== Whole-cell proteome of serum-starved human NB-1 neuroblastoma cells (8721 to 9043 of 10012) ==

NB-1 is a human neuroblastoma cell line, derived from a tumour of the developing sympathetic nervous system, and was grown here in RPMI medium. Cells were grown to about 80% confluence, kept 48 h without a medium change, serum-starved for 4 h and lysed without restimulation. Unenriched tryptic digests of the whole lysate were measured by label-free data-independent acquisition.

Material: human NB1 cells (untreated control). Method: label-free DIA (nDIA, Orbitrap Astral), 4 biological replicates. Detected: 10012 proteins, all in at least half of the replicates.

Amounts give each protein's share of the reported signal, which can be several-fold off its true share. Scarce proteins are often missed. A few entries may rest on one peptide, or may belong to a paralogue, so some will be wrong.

8721. CNIH1 Protein cornichon homolog 1 — 2.8 ppm
8722. TNFAIP8L1 Tumor necrosis factor alpha-induced protein 8-like protein 1 — 2.8 ppm
8723. PIK3IP1 Phosphoinositide-3-kinase-interacting protein 1 — 2.8 ppm
8724. BRMS1 Breast cancer metastasis-suppressor 1 — 2.8 ppm
8725. PLEKHM1 Pleckstrin homology domain-containing family M member 1 — 2.8 ppm
8726. MAGEF1 Melanoma-associated antigen F1 — 2.8 ppm
8727. RNF168 E3 ubiquitin-protein ligase RNF168 — 2.8 ppm
8728. ZNF407 Zinc finger protein 407 — 2.8 ppm
8729. FANCL E3 ubiquitin-protein ligase FANCL — 2.8 ppm
8730. CBX6 Chromobox protein homolog 6 — 2.8 ppm
8731. CDIP1 Cell death-inducing p53-target protein 1 — 2.8 ppm
8732. KCNC1 Voltage-gated potassium channel KCNC1 — 2.8 ppm
8733. FAM161A Protein FAM161A — 2.8 ppm
8734. CLUAP1 Clusterin-associated protein 1 — 2.8 ppm
8735. CSGALNACT2 Chondroitin sulfate N-acetylgalactosaminyltransferase 2 — 2.8 ppm
8736. NLGN2 Neuroligin-2 — 2.8 ppm
8737. RBL1 Retinoblastoma-like protein 1 — 2.8 ppm
8738. FUNDC1 FUN14 domain-containing protein 1 — 2.8 ppm
8739. SGCE Epsilon-sarcoglycan — 2.8 ppm
8740. N4BP3 NEDD4-binding protein 3 — 2.8 ppm
8741. RBFOX3 RNA binding protein fox-1 homolog 3 — 2.8 ppm
8742. ZNF783 Zinc finger protein 783 — 2.8 ppm
8743. LINGO2 Leucine-rich repeat and immunoglobulin-like domain-containing nogo receptor-interacting protein 2 — 2.8 ppm
8744. RETREG1 Reticulophagy regulator 1 — 2.8 ppm
8745. TRO Trophinin — 2.8 ppm
8746. IFT22 Intraflagellar transport protein 22 homolog — 2.8 ppm
8747. SLC6A9 Sodium- and chloride-dependent glycine transporter 1 — 2.8 ppm
8748. TSHZ2 Teashirt homolog 2 — 2.8 ppm
8749. ZBTB6 Zinc finger and BTB domain-containing protein 6 — 2.8 ppm
8750. FAM184A Protein FAM184A — 2.8 ppm
8751. PELI1 E3 ubiquitin-protein ligase pellino homolog 1 — 2.8 ppm
8752. ZBTB12 Zinc finger and BTB domain-containing protein 12 — 2.8 ppm
8753. TMEM64 Transmembrane protein 64 — 2.8 ppm
8754. SIX4 Homeobox protein SIX4 — 2.8 ppm
8755. LARGE1 Xylosyl- and glucuronyltransferase LARGE1 — 2.8 ppm
8756. SNRNP25 U11/U12 small nuclear ribonucleoprotein 25 kDa protein — 2.8 ppm
8757. LRRC28 Leucine-rich repeat-containing protein 28 — 2.8 ppm
8758. FOXJ2 Forkhead box protein J2 — 2.8 ppm
8759. CITED1 Cbp/p300-interacting transactivator 1 — 2.8 ppm
8760. OTUD5 OTU domain-containing protein 5 — 2.8 ppm
8761. ABCB11 Bile salt export pump — 2.8 ppm
8762. PPP1R3E Protein phosphatase 1 regulatory subunit 3E — 2.8 ppm
8763. KIAA1586 E3 SUMO-protein ligase KIAA1586 — 2.8 ppm
8764. INSYN2B Protein INSYN2B — 2.8 ppm
8765. KCNAB1 Voltage-gated potassium channel subunit beta-1 — 2.8 ppm
8766. TMEM39B Transmembrane protein 39B — 2.8 ppm
8767. COL1A1 Collagen alpha-1(I) chain — 2.8 ppm, found in 3 of 4
8768. MEX3C RNA-binding E3 ubiquitin-protein ligase MEX3C — 2.8 ppm
8769. TMEM179 Transmembrane protein 179 — 2.8 ppm
8770. TPCN1 Two pore channel protein 1 — 2.8 ppm
8771. RPGR X-linked retinitis pigmentosa GTPase regulator — 2.8 ppm
8772. C1QTNF3 Complement C1q tumor necrosis factor-related protein 3 — 2.7 ppm
8773. CPTP Ceramide-1-phosphate transfer protein — 2.7 ppm
8774. KLHL40 Kelch-like protein 40 — 2.7 ppm, found in 2 of 4
8775. PPP1R16B Protein phosphatase 1 regulatory inhibitor subunit 16B — 2.7 ppm
8776. NEK4 Serine/threonine-protein kinase Nek4 — 2.7 ppm
8777. ZBED5 Zinc finger BED domain-containing protein 5 — 2.7 ppm
8778. KCNQ5 Potassium voltage-gated channel subfamily KQT member 5 — 2.7 ppm
8779. BBS4 BBSome complex member BBS4 — 2.7 ppm
8780. ATG14 Beclin 1-associated autophagy-related key regulator — 2.7 ppm
8781. RUNX1T1 Protein CBFA2T1 — 2.7 ppm
8782. ASB8 Ankyrin repeat and SOCS box protein 8 — 2.7 ppm, found in 3 of 4
8783. FOSL2 Fos-related antigen 2 — 2.7 ppm
8784. GMFG Glia maturation factor gamma — 2.7 ppm, found in 3 of 4
8785. RBM18 Probable RNA-binding protein 18 — 2.7 ppm
8786. OSBPL7 Oxysterol-binding protein-related protein 7 — 2.7 ppm
8787. CLSTN1 Calsyntenin-1 — 2.7 ppm
8788. NRXN2 Neurexin-2 — 2.7 ppm
8789. PITX2 Pituitary homeobox 2 — 2.7 ppm
8790. SLC35E2B Solute carrier family 35 member E2B — 2.7 ppm
8791. MRM2 rRNA methyltransferase 2, mitochondrial — 2.7 ppm
8792. FOXN3 Forkhead box protein N3 — 2.7 ppm
8793. IGSF9 Protein turtle homolog A — 2.7 ppm
8794. MLLT10 Protein AF-10 — 2.7 ppm
8795. ZSWIM9 Uncharacterized protein ZSWIM9 — 2.7 ppm
8796. SGSM3 Small G protein signaling modulator 3 — 2.7 ppm
8797. RAB3IL1 Guanine nucleotide exchange factor for Rab-3A — 2.7 ppm
8798. DCAF12 DDB1- and CUL4-associated factor 12 — 2.7 ppm
8799. TUB Tubby protein homolog — 2.7 ppm
8800. CDON Cell adhesion molecule-related/down-regulated by oncogenes — 2.7 ppm
8801. PDE7B 3',5'-cyclic-AMP phosphodiesterase 7B — 2.7 ppm
8802. ZNF655 Zinc finger protein 655 — 2.7 ppm
8803. ACSM3 Acyl-coenzyme A synthetase ACSM3, mitochondrial — 2.7 ppm
8804. RYBP RING1 and YY1-binding protein — 2.7 ppm
8805. ARSL Arylsulfatase L — 2.7 ppm
8806. H2BK1 Histone H2B type 2-K1 — 2.7 ppm, found in 3 of 4
8807. FBXW5 F-box/WD repeat-containing protein 5 — 2.7 ppm
8808. EVC2 Limbin — 2.7 ppm
8809. KIF17 Kinesin-like protein KIF17 — 2.7 ppm
8810. FBXL17 F-box/LRR-repeat protein 17 — 2.7 ppm
8811. SYT17 Synaptotagmin-17 — 2.7 ppm
8812. TMEM242 Transmembrane protein 242 — 2.7 ppm
8813. SMIM15 Small integral membrane protein 15 — 2.7 ppm
8814. TMEM131L Transmembrane protein 131-like — 2.7 ppm
8815. ZNF627 Zinc finger protein 627 — 2.7 ppm
8816. GPBP1L1 Vasculin-like protein 1 — 2.7 ppm
8817. ZNRF1 E3 ubiquitin-protein ligase ZNRF1 — 2.7 ppm
8818. CDH10 Cadherin-10 — 2.7 ppm
8819. LRRC7 Leucine-rich repeat-containing protein 7 — 2.7 ppm
8820. TUBG2 Tubulin gamma-2 chain — 2.7 ppm
8821. CFAP97 Cilia- and flagella-associated protein 97 — 2.7 ppm
8822. ATG10 Ubiquitin-like-conjugating enzyme ATG10 — 2.7 ppm
8823. TMEFF1 Tomoregulin-1 — 2.7 ppm
8824. MFSD14B Hippocampus abundant transcript-like protein 1 — 2.7 ppm
8825. FRAS1 Extracellular matrix organizing protein FRAS1 — 2.7 ppm
8826. KLHL26 Kelch-like protein 26 — 2.7 ppm
8827. CHIC2 Cysteine-rich hydrophobic domain-containing protein 2 — 2.7 ppm
8828. RNF139 E3 ubiquitin-protein ligase RNF139 — 2.7 ppm
8829. COP1 E3 ubiquitin-protein ligase COP1 — 2.7 ppm
8830. PGAP6 Post-GPI attachment to proteins factor 6 — 2.6 ppm
8831. ARMC7 Armadillo repeat-containing protein 7 — 2.6 ppm
8832. CACNA1B Voltage-dependent N-type calcium channel subunit alpha-1B — 2.6 ppm
8833. RAB20 Ras-related protein Rab-20 — 2.6 ppm
8834. ANK1 Ankyrin-1 — 2.6 ppm
8835. C18orf32 UPF0729 protein C18orf32 — 2.6 ppm
8836. TMEM44 Transmembrane protein 44 — 2.6 ppm
8837. RIMS2 Regulating synaptic membrane exocytosis protein 2 — 2.6 ppm
8838. DUSP16 Dual specificity protein phosphatase 16 — 2.6 ppm
8839. H2BC5 Histone H2B type 1-D — 2.6 ppm
8840. NKAPD1 Uncharacterized protein NKAPD1 — 2.6 ppm
8841. TWIST2 Twist-related protein 2 — 2.6 ppm
8842. FANCF Fanconi anemia group F protein — 2.6 ppm
8843. IQSEC3 IQ motif and SEC7 domain-containing protein 3 — 2.6 ppm
8844. FRMD8 FERM domain-containing protein 8 — 2.6 ppm
8845. TBC1D31 TBC1 domain family member 31 — 2.6 ppm
8846. SMIM26 Small integral membrane protein 26 — 2.6 ppm
8847. NEK2 Serine/threonine-protein kinase Nek2 — 2.6 ppm
8848. PELI2 E3 ubiquitin-protein ligase pellino homolog 2 — 2.6 ppm, found in 3 of 4
8849. TRIM8 E3 ubiquitin-protein ligase TRIM8 — 2.6 ppm
8850. LRP11 Low-density lipoprotein receptor-related protein 11 — 2.6 ppm
8851. MLLT3 Protein AF-9 — 2.6 ppm
8852. SOX11 Transcription factor SOX-11 — 2.6 ppm
8853. SAYSD1 SAYSvFN domain-containing protein 1 — 2.6 ppm
8854. PGBD5 PiggyBac transposable element-derived protein 5 — 2.6 ppm
8855. GNPTAB N-acetylglucosamine-1-phosphotransferase subunits alpha/beta — 2.6 ppm
8856. PCDHGC5 Protocadherin gamma-C5 — 2.6 ppm
8857. ARHGEF37 Rho guanine nucleotide exchange factor 37 — 2.6 ppm
8858. P2RX7 P2X purinoceptor 7 — 2.6 ppm
8859. HMX3 Homeobox protein HMX3 — 2.6 ppm
8860. CAMK2B Calcium/calmodulin-dependent protein kinase type II subunit beta — 2.6 ppm
8861. ZNF732 Zinc finger protein 732 — 2.6 ppm
8862. CAPRIN2 Caprin-2 — 2.6 ppm
8863. CPAP Centrosomal P4.1-associated protein — 2.6 ppm
8864. CFLAR CASP8 and FADD-like apoptosis regulator — 2.6 ppm
8865. CNGB1 Cyclic nucleotide-gated channel beta-1 — 2.6 ppm
8866. DEPDC1B DEP domain-containing protein 1B — 2.6 ppm
8867. DNAH14 Dynein axonemal heavy chain 14 — 2.6 ppm, found in 3 of 4
8868. PCDHA10 Protocadherin alpha-10 — 2.6 ppm
8869. SPATA2 Spermatogenesis-associated protein 2 — 2.6 ppm
8870. PLXNB3 Plexin-B3 — 2.6 ppm
8871. DEF6 Differentially expressed in FDCP 6 homolog — 2.6 ppm
8872. CLMP CXADR-like membrane protein — 2.6 ppm
8873. FAHD2B Oxaloacetate tautomerase FAHD2B, mitochondrial — 2.6 ppm
8874. ZFPM1 Zinc finger protein ZFPM1 — 2.6 ppm
8875. ZSCAN21 Zinc finger and SCAN domain-containing protein 21 — 2.6 ppm
8876. FBXL2 F-box/LRR-repeat protein 2 — 2.5 ppm
8877. FAM135A Protein FAM135A — 2.5 ppm
8878. RBMS2 RNA-binding motif, single-stranded-interacting protein 2 — 2.5 ppm
8879. ARNT2 Aryl hydrocarbon receptor nuclear translocator 2 — 2.5 ppm
8880. CMTM4 CKLF-like MARVEL transmembrane domain-containing protein 4 — 2.5 ppm
8881. ELOF1 Transcription elongation factor 1 homolog — 2.5 ppm
8882. TMCO3 Transmembrane and coiled-coil domain-containing protein 3 — 2.5 ppm
8883. TRAF3IP2 E3 ubiquitin ligase TRAF3IP2 — 2.5 ppm
8884. NPRL2 GATOR1 complex protein NPRL2 — 2.5 ppm
8885. FBXW4 F-box/WD repeat-containing protein 4 — 2.5 ppm
8886. ZNF239 Zinc finger protein 239 — 2.5 ppm
8887. ZDHHC14 Palmitoyltransferase ZDHHC14 — 2.5 ppm
8888. GPANK1 G patch domain and ankyrin repeat-containing protein 1 — 2.5 ppm
8889. SNX21 Sorting nexin-21 — 2.5 ppm
8890. CPEB3 Cytoplasmic polyadenylation element-binding protein 3 — 2.5 ppm
8891. FAM118A Protein FAM118A — 2.5 ppm
8892. E2F3 Transcription factor E2F3 — 2.5 ppm
8893. LTO1 Protein LTO1 homolog — 2.5 ppm
8894. PTPN3 Tyrosine-protein phosphatase non-receptor type 3 — 2.5 ppm
8895. ASNSD1 Asparagine synthetase domain-containing protein 1 — 2.5 ppm
8896. ENDOV Endonuclease V — 2.5 ppm
8897. TECPR2 Tectonin beta-propeller repeat-containing protein 2 — 2.5 ppm
8898. IFIT2 Interferon-induced protein with tetratricopeptide repeats 2 — 2.5 ppm
8899. MTHFD2L Bifunctional methylenetetrahydrofolate dehydrogenase/cyclohydrolase 2, mitochondrial — 2.5 ppm
8900. TAF11 Transcription initiation factor TFIID subunit 11 — 2.5 ppm
8901. SMIM19 Small integral membrane protein 19 — 2.5 ppm
8902. KCTD20 BTB/POZ domain-containing protein KCTD20 — 2.5 ppm
8903. IDNK Probable gluconokinase — 2.5 ppm
8904. GARNL3 GTPase-activating Rap/Ran-GAP domain-like protein 3 — 2.5 ppm
8905. RORB Nuclear receptor ROR-beta — 2.5 ppm
8906. RECK Reversion-inducing cysteine-rich protein with Kazal motifs — 2.5 ppm
8907. SGMS1 Phosphatidylcholine:ceramide cholinephosphotransferase 1 — 2.5 ppm
8908. FMOD Fibromodulin — 2.5 ppm
8909. GRID1 Glutamate receptor ionotropic, delta-1 — 2.5 ppm
8910. FKBP1B Peptidyl-prolyl cis-trans isomerase FKBP1B — 2.5 ppm
8911. SEMA5B Semaphorin-5B — 2.5 ppm
8912. TMTC2 Protein O-mannosyl-transferase TMTC2 — 2.5 ppm
8913. SYTL3 Synaptotagmin-like protein 3 — 2.5 ppm
8914. SERAC1 Protein SERAC1 — 2.5 ppm
8915. PLEKHB2 Pleckstrin homology domain-containing family B member 2 — 2.5 ppm
8916. VAV1 Proto-oncogene vav — 2.5 ppm
8917. FAIM2 Protein lifeguard 2 — 2.5 ppm
8918. SEMA6D Semaphorin-6D — 2.5 ppm
8919. ANTKMT Adenine nucleotide translocase lysine N-methyltransferase — 2.5 ppm
8920. JRKL Jerky protein homolog-like — 2.5 ppm
8921. BEX1 Protein BEX1 — 2.5 ppm
8922. ACTMAP Actin maturation protease — 2.5 ppm
8923. RAB40B Ras-related protein Rab-40B — 2.5 ppm
8924. EGR1 Early growth response protein 1 — 2.5 ppm
8925. DPF1 Zinc finger protein neuro-d4 — 2.5 ppm
8926. TWSG1 Twisted gastrulation protein homolog 1 — 2.5 ppm
8927. TMEM120B Transmembrane protein 120B — 2.5 ppm
8928. KATNBL1 KATNB1-like protein 1 — 2.5 ppm
8929. KCTD2 BTB/POZ domain-containing protein KCTD2 — 2.5 ppm
8930. ZC3H10 Zinc finger CCCH domain-containing protein 10 — 2.5 ppm
8931. SEMA4D Semaphorin-4D — 2.4 ppm
8932. SPATA2L Spermatogenesis-associated protein 2-like protein — 2.4 ppm
8933. MCTS2 Malignant T-cell-amplified sequence 2 — 2.4 ppm
8934. SLC36A4 Neutral amino acid uniporter 4 — 2.4 ppm
8935. EIF2AK1 Eukaryotic translation initiation factor 2-alpha kinase 1 — 2.4 ppm
8936. CPEB1 Cytoplasmic polyadenylation element-binding protein 1 — 2.4 ppm
8937. PSTK L-seryl-tRNA(Sec) kinase — 2.4 ppm
8938. RGL1 Ral guanine nucleotide dissociation stimulator-like 1 — 2.4 ppm
8939. EFCAB2 Dynein regulatory complex protein 8 — 2.4 ppm
8940. MEF2A Myocyte-specific enhancer factor 2A — 2.4 ppm
8941. USP21 Ubiquitin carboxyl-terminal hydrolase 21 — 2.4 ppm
8942. SNRNP48 U11/U12 small nuclear ribonucleoprotein 48 kDa protein — 2.4 ppm
8943. EEF2KMT Protein-lysine N-methyltransferase EEF2KMT — 2.4 ppm
8944. SRGAP1 SLIT-ROBO Rho GTPase-activating protein 1 — 2.4 ppm
8945. SH3BP5 SH3 domain-binding protein 5 — 2.4 ppm
8946. CCDC92B Coiled-coil domain-containing 92B — 2.4 ppm
8947. ZFP36L1 mRNA decay activator protein ZFP36L1 — 2.4 ppm, found in 3 of 4
8948. PCDHGA9 Protocadherin gamma-A9 — 2.4 ppm
8949. N4BP2L2 NEDD4-binding protein 2-like 2 — 2.4 ppm
8950. LRP8 Low-density lipoprotein receptor-related protein 8 — 2.4 ppm
8951. DBF4 Protein DBF4 homolog A — 2.4 ppm
8952. FKTN Ribitol-5-phosphate transferase FKTN — 2.4 ppm
8953. KLHL15 Kelch-like protein 15 — 2.4 ppm
8954. FAM89B Leucine repeat adapter protein 25 — 2.4 ppm
8955. TULP4 Tubby-related protein 4 — 2.4 ppm
8956. ZNF667 Zinc finger protein 667 — 2.4 ppm
8957. FZD3 Frizzled-3 — 2.4 ppm
8958. BCL3 B-cell lymphoma 3 protein — 2.4 ppm, found in 3 of 4
8959. ZMAT5 Zinc finger matrin-type protein 5 — 2.4 ppm
8960. ATG4C Cysteine protease ATG4C — 2.4 ppm
8961. ENTREP3 Protein ENTREP3 — 2.4 ppm
8962. RELB Transcription factor RelB — 2.4 ppm
8963. CHST3 Carbohydrate sulfotransferase 3 — 2.4 ppm
8964. SIVA1 Apoptosis regulatory protein Siva — 2.4 ppm
8965. LOX Protein-lysine 6-oxidase — 2.4 ppm
8966. APBA3 Amyloid-beta A4 precursor protein-binding family A member 3 — 2.4 ppm
8967. ZSWIM5 Zinc finger SWIM domain-containing protein 5 — 2.4 ppm
8968. MCRIP2 MAPK regulated corepressor interacting protein 2 — 2.4 ppm
8969. HACD1 Very-long-chain (3R)-3-hydroxyacyl-CoA dehydratase 1 — 2.4 ppm
8970. CA12 Carbonic anhydrase 12 — 2.4 ppm
8971. SLF2 SMC5-SMC6 complex localization factor protein 2 — 2.4 ppm
8972. RWDD3 RWD domain-containing protein 3 — 2.4 ppm
8973. DGKI Diacylglycerol kinase iota — 2.4 ppm
8974. TRAM1L1 Translocating chain-associated membrane protein 1-like 1 — 2.4 ppm
8975. PSD PH and SEC7 domain-containing protein 1 — 2.4 ppm
8976. KIAA1958 Uncharacterized protein KIAA1958 — 2.4 ppm
8977. SLC35D2 Nucleotide sugar transporter SLC35D2 — 2.4 ppm
8978. SLC36A1 Proton-coupled amino acid transporter 1 — 2.4 ppm
8979. C2orf42 Uncharacterized protein C2orf42 — 2.4 ppm
8980. PNRC1 Proline-rich nuclear receptor coactivator 1 — 2.4 ppm, found in 3 of 4
8981. RNF121 E3 ubiquitin ligase RNF121 — 2.4 ppm
8982. ADAMTS17 A disintegrin and metalloproteinase with thrombospondin motifs 17 — 2.3 ppm
8983. FAM221A Protein FAM221A — 2.3 ppm
8984. PDE6C Cone cGMP-specific 3',5'-cyclic phosphodiesterase subunit alpha' — 2.3 ppm
8985. COQ10A Coenzyme Q-binding protein COQ10 homolog A, mitochondrial — 2.3 ppm
8986. NEIL3 Endonuclease 8-like 3 — 2.3 ppm
8987. KCTD13 BTB/POZ domain-containing adapter for CUL3-mediated RhoA degradation protein 1 — 2.3 ppm
8988. ST3GAL6 Type 2 lactosamine alpha-2,3-sialyltransferase — 2.3 ppm
8989. STARD5 StAR-related lipid transfer protein 5 — 2.3 ppm
8990. CACNB2 Voltage-dependent L-type calcium channel subunit beta-2 — 2.3 ppm
8991. C1orf53 Uncharacterized protein C1orf53 — 2.3 ppm
8992. TMEM67 Meckelin — 2.3 ppm
8993. PTCHD1 Patched domain-containing protein 1 — 2.3 ppm
8994. KDELR3 ER lumen protein-retaining receptor 3 — 2.3 ppm
8995. CASKIN1 Caskin-1 — 2.3 ppm
8996. BMAL1 Basic helix-loop-helix ARNT-like protein 1 — 2.3 ppm
8997. MAST4 Microtubule-associated serine/threonine-protein kinase 4 — 2.3 ppm
8998. RGMB Repulsive guidance molecule B — 2.3 ppm
8999. MXD3 Max dimerization protein 3 — 2.3 ppm
9000. ANKRD46 Ankyrin repeat domain-containing protein 46 — 2.3 ppm
9001. UNKL Putative E3 ubiquitin-protein ligase UNKL — 2.3 ppm
9002. HS6ST1 Heparan-sulfate 6-O-sulfotransferase 1 — 2.3 ppm
9003. TRIM58 E3 ubiquitin-protein ligase TRIM58 — 2.3 ppm
9004. HBQ1 Hemoglobin subunit theta-1 — 2.3 ppm
9005. SFMBT2 Scm-like with four MBT domains protein 2 — 2.3 ppm
9006. CHST12 Carbohydrate sulfotransferase 12 — 2.3 ppm
9007. KRTDAP Keratinocyte differentiation-associated protein — 2.3 ppm
9008. ZFP82 Zinc finger protein 82 homolog — 2.3 ppm
9009. HNF4G Hepatocyte nuclear factor 4-gamma — 2.3 ppm
9010. KIZ Centrosomal protein kizuna — 2.3 ppm, found in 3 of 4
9011. ACAN Aggrecan core protein — 2.3 ppm, found in 3 of 4
9012. DONSON Protein downstream neighbor of Son — 2.3 ppm
9013. MARCHF7 E3 ubiquitin-protein ligase MARCHF7 — 2.3 ppm
9014. KRT5 Keratin, type II cytoskeletal 5 — 2.3 ppm
9015. RASSF4 Ras association domain-containing protein 4 — 2.3 ppm, found in 3 of 4
9016. TCHP Trichoplein keratin filament-binding protein — 2.3 ppm
9017. RNF145 RING finger protein 145 — 2.3 ppm
9018. UBE2J2 Ubiquitin-conjugating enzyme E2 J2 — 2.3 ppm
9019. B4GALT2 Beta-1,4-galactosyltransferase 2 — 2.3 ppm
9020. DNAJC4 DnaJ homolog subfamily C member 4 — 2.3 ppm, found in 3 of 4
9021. ZBED3 Zinc finger BED domain-containing protein 3 — 2.3 ppm
9022. PABPC5 Polyadenylate-binding protein 5 — 2.3 ppm
9023. ZFTA Zinc finger translocation-associated protein — 2.3 ppm
9024. S100B Protein S100-B — 2.3 ppm
9025. ETV3 ETS translocation variant 3 — 2.2 ppm
9026. S100A8 Protein S100-A8 — 2.2 ppm, found in 3 of 4
9027. MBOAT1 Membrane-bound glycerophospholipid O-acyltransferase 1 — 2.2 ppm
9028. PAOX Peroxisomal N(1)-acetyl-spermine/spermidine oxidase — 2.2 ppm
9029. TMEM145 Transmembrane protein 145 — 2.2 ppm
9030. HAL Histidine ammonia-lyase — 2.2 ppm
9031. SPOP Speckle-type POZ protein — 2.2 ppm
9032. MKS1 Tectonic-like complex member MKS1 — 2.2 ppm
9033. PDE8B High affinity cAMP-specific and IBMX-insensitive 3',5'-cyclic phosphodiesterase 8B — 2.2 ppm
9034. CMC4 Cx9C motif-containing protein 4 — 2.2 ppm
9035. ATXN7L2 Ataxin-7-like protein 2 — 2.2 ppm
9036. NCKAP1L Nck-associated protein 1-like — 2.2 ppm
9037. ESCO1 N-acetyltransferase ESCO1 — 2.2 ppm
9038. DUSP19 Dual specificity protein phosphatase 19 — 2.2 ppm
9039. NFKBIL1 NF-kappa-B inhibitor-like protein 1 — 2.2 ppm
9040. ZFP3 Zinc finger protein 3 homolog — 2.2 ppm
9041. C3orf33 Protein C3orf33 — 2.2 ppm
9042. DGCR2 Integral membrane protein DGCR2/IDD — 2.2 ppm
9043. RCBTB2 RCC1 and BTB domain-containing protein 2 — 2.2 ppm